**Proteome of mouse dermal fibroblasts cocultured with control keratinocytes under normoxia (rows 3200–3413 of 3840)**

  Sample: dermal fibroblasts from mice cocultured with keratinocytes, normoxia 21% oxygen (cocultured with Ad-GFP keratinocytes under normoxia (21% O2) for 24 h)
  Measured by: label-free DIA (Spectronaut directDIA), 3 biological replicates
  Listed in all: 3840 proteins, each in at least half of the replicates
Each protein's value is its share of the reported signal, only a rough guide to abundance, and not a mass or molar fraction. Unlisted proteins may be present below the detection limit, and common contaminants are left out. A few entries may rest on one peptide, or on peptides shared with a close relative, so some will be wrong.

  Dhx36	16 ppm
  Kti12	16 ppm
  Iws1	16 ppm
  Nde1/Ndel1	16 ppm
  Anapc1	16 ppm
  Pex11b	16 ppm
  Mrpl53	16 ppm
  Tgoln1/Tgoln2	16 ppm
  Prcp	16 ppm
  Psme4	16 ppm
  Clasp2	16 ppm
  Znf330	16 ppm
  Irf2bp2	16 ppm
  Zc3h18	16 ppm
  Nudt7	16 ppm
  Slain2	16 ppm
  Larp7	15 ppm
  Ptpra	15 ppm
  Micu2	15 ppm
  Naa35	15 ppm
  Tcf25	15 ppm
  Elovl5	15 ppm
  Dag1	15 ppm
  Tspan9	15 ppm
  Ncdn	15 ppm
  Rab8b	15 ppm
  Trio	15 ppm
  Mmut	15 ppm
  Fbxw8	15 ppm
  Adgre5	15 ppm
  Parp1	15 ppm
  Angptl4	15 ppm
  Ints12	15 ppm
  Mtmr2	15 ppm
  Ythdf1	15 ppm
  Champ1	15 ppm
  Scyl2	15 ppm
  Arhgap24	15 ppm
  Qsox2	15 ppm
  Pxk	15 ppm
  Synj2bp	15 ppm
  Sh3pxd2a	15 ppm
  Clip2	15 ppm
  Ppp6r3	15 ppm
  Ppp6r1	15 ppm
  Taok3	15 ppm
  Acbd5	15 ppm
  Slc44a1	15 ppm
  Dnajc2	15 ppm
  Sumf2	15 ppm
  Tomm22	15 ppm
  Tap2	15 ppm
  Baz1b	15 ppm
  Itgbl1	15 ppm
  Ttc1	15 ppm
  Ddx56	15 ppm
  Lrrc40	15 ppm
  Ablim1	15 ppm
  Rnase4	15 ppm
  Evl	15 ppm
  Adam10	15 ppm
  Zc3h11a	15 ppm
  Ccdc9b	15 ppm
  G6pc3	15 ppm
  Rrp9	15 ppm
  Chchd6	15 ppm
  Slfn5	15 ppm
  Luc7l3	15 ppm
  Mrpl49	15 ppm
  Mtmr9	15 ppm
  Nub1	15 ppm
  Anapc4	14 ppm
  Czib	14 ppm
  Baiap2	14 ppm
  Bltp3b	14 ppm
  Abcb6	14 ppm
  Akt1s1	14 ppm
  L3hypdh	14 ppm
  Dus3l	14 ppm
  Elof1	14 ppm
  Gak	14 ppm
  Rbbp5	14 ppm
  Imp3	14 ppm
  Ctif	14 ppm
  Kif2a	14 ppm
  Ddhd2	14 ppm
  Fnbp1	14 ppm
  Acss2	14 ppm
  Mvk	14 ppm
  Dnmt1	14 ppm
  Afdn	14 ppm
  Gnpat	14 ppm
  Ddr2	14 ppm
  Heatr5a	14 ppm
  Znf593	14 ppm
  Pgpep1	14 ppm
  Synpo	14 ppm
  Cdk11b	14 ppm
  Spns1	14 ppm
  Efnb1	14 ppm
  Wdr48	14 ppm
  Ptcd3	14 ppm
  Usp10	14 ppm
  Tmem59	14 ppm
  Atxn3	14 ppm
  Parp4	14 ppm
  Xrn1	14 ppm
  Itga2	14 ppm
  Polr2g	14 ppm
  Bcas3	14 ppm
  Ckmt1	14 ppm
  Otud7b	14 ppm
  Rpap3	14 ppm
  Adprs	14 ppm
  Rab11fip5	14 ppm
  Vwa8	14 ppm
  Ahsa2	14 ppm
  Shoc2	13 ppm
  Mapkapk2	13 ppm
  Nrp1	13 ppm
  Tbc1d5	13 ppm
  Uqcrh	13 ppm
  Osbpl2	13 ppm
  Ube3c	13 ppm
  Card19	13 ppm
  Ifngr1	13 ppm
  Mxra8	13 ppm
  Ifih1	13 ppm
  Sympk	13 ppm
  Rfc3	13 ppm
  Adam24	13 ppm
  Pelo	13 ppm
  Srd5a3	13 ppm
  Ascc1	13 ppm
  Prkci	13 ppm
  Cnot8	13 ppm
  Pxn	13 ppm
  Fpgt	13 ppm
  Zc3hc1	13 ppm
  Lama2	13 ppm
  Cxxc1	13 ppm
  Syde1	13 ppm
  Tns2	13 ppm
  Ppm1f	13 ppm
  Myo9b	13 ppm
  Mecp2	13 ppm
  Thbd	13 ppm
  Smim1	13 ppm
  Siae	13 ppm
  Adck1	13 ppm
  Lrch3	13 ppm
  Myo5a	13 ppm
  Slc11a2	13 ppm
  Dr1	13 ppm
  Ypel5	13 ppm
  Gtf2b	13 ppm
  Cherp	13 ppm
  Dnajb2	13 ppm
  Mien1	12 ppm
  Heatr3	12 ppm
  Ddx20	12 ppm
  Mtr	12 ppm
  Prpsap2	12 ppm
  Piezo1	12 ppm
  Sipa1	12 ppm
  Fyco1	12 ppm
  Ipo8	12 ppm
  Enpp4	12 ppm
  Bcar1	12 ppm
  Clu	12 ppm
  Afg2a	12 ppm
  Dtx3l	12 ppm
  Aup1	12 ppm
  Rad23a	12 ppm
  Oxr1	12 ppm
  Psmg1	12 ppm
  Serhl	12 ppm
  Pde12	12 ppm
  Unc5b	12 ppm
  Prkcd	12 ppm
  Clybl	12 ppm
  Cdk6	12 ppm
  Nt5c3b	12 ppm
  Tbce	12 ppm
  Itch	12 ppm
  Il1rap	12 ppm
  Casp7	12 ppm
  Tinagl1	12 ppm
  Sh3d19	12 ppm
  Timp1	12 ppm
  Rnf157/Mgrn1	12 ppm
  Mrps21	12 ppm
  Mrps35	12 ppm
  Nvl	12 ppm
  Mtmr6	12 ppm
  Cog2	12 ppm
  Tjap1	12 ppm
  Manba	12 ppm
  Rnf2	12 ppm
  Gbp3	12 ppm
  Clcn7	12 ppm
  Abhd1	12 ppm
  Dkk3	12 ppm
  Anapc5	12 ppm
  Aarsd1	11 ppm
  Hbs1l	11 ppm
  Helz2	11 ppm
  Unc119b	11 ppm
  Arfgef2	11 ppm
  Eif4g3	11 ppm
  Q9D937 (Uncharacterized protein C11orf98 homolog)	11 ppm
  Sharpin	11 ppm
  Ints4	11 ppm
  Snap29	11 ppm